== Wild-type versus catalytically inactive HPF1 re-expression: chromatin proteome of H2O2-treated human U2OS HPF1-knockout cells ==

HPF1-knockout U2OS cells were transfected with mCherry-tagged wild-type HPF1 or the E284A mutant, which cannot support PARP1-dependent serine ADP-ribosylation. The cells were treated with hydrogen peroxide for 20 minutes and their chromatin fractions were compared. Proteins enriched with wild-type HPF1 are candidates for recruitment by serine mono-ADP-ribose.

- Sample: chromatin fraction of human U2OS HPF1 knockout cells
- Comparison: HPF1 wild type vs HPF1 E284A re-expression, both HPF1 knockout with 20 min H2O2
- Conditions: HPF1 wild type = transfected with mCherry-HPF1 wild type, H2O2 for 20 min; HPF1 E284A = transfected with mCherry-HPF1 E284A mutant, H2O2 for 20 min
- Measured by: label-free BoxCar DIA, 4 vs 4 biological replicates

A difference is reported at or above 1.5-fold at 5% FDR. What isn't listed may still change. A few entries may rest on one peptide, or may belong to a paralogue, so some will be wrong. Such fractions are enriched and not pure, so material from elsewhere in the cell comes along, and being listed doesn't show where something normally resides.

Of 5228 proteins tested, 3 were higher and none lower in “HPF1 wild type” than in “HPF1 E284A”.

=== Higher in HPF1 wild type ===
Gene	Accession	Description	Fold change
DTX3L	Q8TDB6	E3 ubiquitin-protein ligase DTX3L	2.3-fold
PARP9	Q8IXQ6	Protein mono-ADP-ribosyltransferase PARP9	2.2-fold
RNF114	Q9Y508	E3 ubiquitin-protein ligase RNF114	1.7-fold

Three proteins pass the test, all higher with wild-type HPF1: the E3 ligase DTX3L, its partner PARP9, and the E3 ligase RNF114. RNF114 carries a zinc-finger region that binds mono-ADP-ribosylated chromatin.